**Homo sapiens ZNF655 (Zinc finger protein 655)**

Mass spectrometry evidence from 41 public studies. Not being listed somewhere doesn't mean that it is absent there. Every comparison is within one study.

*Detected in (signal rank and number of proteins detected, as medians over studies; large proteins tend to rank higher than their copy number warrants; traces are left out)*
K029A cells: #1600 of 6300 (1 study)
NT2-D1 cells: #2800 of 4800 (1 study)
LM2 cells: #3800 of 7400 (1 study)
RKO cells: #3900 of 7100 (2 studies, 3500 to 4400)
stem cell-derived cerebral organoids: #3600 of 5600 (1 study)
Merkel cell carcinoma xenograft tumor (Homo sapiens with Mus musculus): #5300 of 11000 (1 study)
peripheral blood leukemia cells: #4000 of 5800 (1 study)
HEK293 cells: #5400 of 10000 (2 studies, 4200 to 6500)
HEK293T cells: #4800 of 8200 (2 studies, 3500 to 6200)
MD55A3 cells: #4700 of 7700 (1 study)
induced pluripotent stem cells: #4900 of 8000 (3 studies, 3900 to 6500)
embryoid bodies: #4700 of 7200 (1 study)
K562 cells: #4800 of 7500 (2 studies, 4700 to 5000)
D283 Med cells: #5700 of 9600 (1 study)
OCI-Ly1 cells: #5200 of 7900 (1 study)
HT-1080 cells: #5600 of 8900 (1 study)
A549 cells (Homo sapiens with Influenza A virus): #5900 of 8600 (1 study)

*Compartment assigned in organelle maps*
nucleus: NCI-H1568 cells, NCI-H1975 cells, NCI-H727 cells, HEK293 cells
nucleosol: NCI-H322 cells

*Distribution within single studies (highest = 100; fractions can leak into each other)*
upper aerodigestive tract cancer cell lines 100, bone cancer cell lines 77, esophagus cancer cell lines 70, urinary tract cancer cells 69, down to prostate cancer cell lines 12
MDA-MB-157 cells 100, CAL-51 cells 89, SUM149PT cells 89, HCC38 cells 64, down to MCF7 cells 32

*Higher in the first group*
day 9 of differentiation vs day 0 iPSCs, in human Ff-I01 iPSCs differentiated into hepatocyte-like cells in 2D culture: 2.3-fold (n=3)
day 11 of differentiation vs day 0 iPSCs, in human Ff-I01 iPSCs differentiated into hepatocyte-like cells in 2D culture: 2.7-fold (n=3)
day 13 of differentiation vs day 0 iPSCs, in human Ff-I01 iPSCs differentiated into hepatocyte-like cells in 2D culture: 1.9-fold (n=3)
day 17 of differentiation vs day 0 iPSCs, in human Ff-I01 iPSCs differentiated into hepatocyte-like cells in 2D culture: 2.8-fold (n=2)
chronic BRAF-inhibitor resistant vs parental, both DMSO-treated, in human K029A melanoma cells: 1.7-fold (n=3)
day 59 duct-like organoids vs day 13 pancreatic progenitors, in pancreatic cells differentiated in vitro from human embryonic stem cell line HUES8: 2.2-fold (n=3)
heterozygous USP7 knockout vs wild type, differentiated, in human SH-SY5Y neuroblastoma cells: 3-fold (n=3)

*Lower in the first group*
5 µM FRB44 vs untreated, in patient-derived GNS166 glioma stem cells cultured as adherent neural stem cell cultures: 2-fold (n=4)
5 µM FRB56 vs untreated, in patient-derived GNS166 glioma stem cells cultured as adherent neural stem cell cultures: 5.1-fold (n=4)

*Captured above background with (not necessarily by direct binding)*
AMANZI G RNA pull-down vs sense control RNA pull-down, in RNA pull-downs from nuclear extract of human cultured cells: quantified only in AMANZI G (n=3)
wild-type GCase pull-down vs empty vector control, in anti-FLAG pull-downs from human Flp-In T-REx HEK293 cells inducibly expressing V5-FLAG-tagged GCase or empty vector: 4.4-fold (n=2)
E326K GCase pull-down vs empty vector control, in anti-FLAG pull-downs from human Flp-In T-REx HEK293 cells inducibly expressing V5-FLAG-tagged GCase or empty vector: 4.9-fold (n=2)
L444P GCase pull-down vs empty vector control, in anti-FLAG pull-downs from human Flp-In T-REx HEK293 cells inducibly expressing V5-FLAG-tagged GCase or empty vector: 4.1-fold (n=2)
INTS13 C-terminal deletion pull-down vs GFP control, glucose starvation, in tandem affinity purifications from human HEK Flp-In cells: 430-fold (n=4)
INTS13 C-terminal deletion pull-down vs GFP control, heat stress, in tandem affinity purifications from human HEK Flp-In cells: 15000-fold (n=4)
GFP-TRIB3 pull-down vs GFP alone, in anti-GFP pull-downs from human HEK293T cells transiently expressing GFP-fusion proteins: 33-fold (n=3)
GFP-TRIB3 N-terminal deletion pull-down vs GFP alone, in anti-GFP pull-downs from human HEK293T cells transiently expressing GFP-fusion proteins: 21-fold (n=3)
GFP-TRIB3 C-terminal deletion pull-down vs GFP alone, in anti-GFP pull-downs from human HEK293T cells transiently expressing GFP-fusion proteins: 38-fold (n=3)
GFP-TRIB2 pull-down vs GFP alone, in anti-GFP pull-downs from human HEK293T cells transiently expressing GFP-fusion proteins: 3.3-fold (n=3)
Af1521 beads vs empty beads, with wild-type PARP14 expressed, in Af1521 macrodomain pull-downs from human HEK293T cells expressing YFP-PARP14 vs empty control-bead pull-downs from human HEK293T cells expressing YFP-PARP14: quantified only in WT Af1521 (n=5, technical repeats)
C/EBPα p42-BirA vs BirA alone, in neutravidin pull-downs of biotinylated proteins from human NB4 cells expressing BirA ligase: 4.4-fold (n=8)
C/EBPα p30-BirA vs BirA alone, in neutravidin pull-downs of biotinylated proteins from human NB4 cells expressing BirA ligase: 3.8-fold (n=4)

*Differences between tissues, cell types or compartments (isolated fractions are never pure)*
nucleus vs cytosol, resting cells, in Homo sapiens CD4+ T cells: 4.2-fold higher (n=3)
RKO cells vs iPSCs, in Homo sapiens: 1.4-fold higher (n=3)

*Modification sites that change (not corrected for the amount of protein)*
S12 phosphorylation (Q8N720): cisplatin for 24 h vs untreated, V5 control cells, in human OVCAR5 ovarian cancer cells: 1.7-fold lower (n=4)
S12 phosphorylation (Q8N720): cisplatin for 24 h vs untreated, V5-CT45 cells, in human OVCAR5 ovarian cancer cells: 1.8-fold lower (n=4)
S12 phosphorylation (Q8N720): DYRK1B-SFB overexpression (doxycycline, 36 h) vs DYRK1B control line, in human RPE1 epithelial cells: 2.8-fold higher (n=2)
S12 phosphorylation (Q8N720): DYRK1A(WT)-SFB overexpression vs parental, in human RPE-1 retinal pigment epithelial cells: 1.4-fold higher (n=4)
S12 phosphorylation (Q8N720): kinase-dead DYRK1A(K188R)-SFB vs wild-type DYRK1A-SFB overexpression, in human RPE-1 retinal pigment epithelial cells: 1.5-fold lower (n=4)
S254 phosphorylation (Q8N720): copanlisib (24 h) vs vehicle control (24 h), in human pancreatic ductal adenocarcinoma cells: 1.8-fold higher (n=3)
S254 phosphorylation (Q8N720): copanlisib plus subasumstat (24 h) vs vehicle control (24 h), in human pancreatic ductal adenocarcinoma cells: 2.1-fold higher (n=3)
S285 phosphorylation (Q8N720): cisplatin for 24 h vs untreated, V5 control cells, in human OVCAR5 ovarian cancer cells: quantified only in V5 untreated (n=4)
S285 phosphorylation (Q8N720): copanlisib plus subasumstat (24 h) vs vehicle control (24 h), in human pancreatic ductal adenocarcinoma cells: 1.8-fold higher (n=3)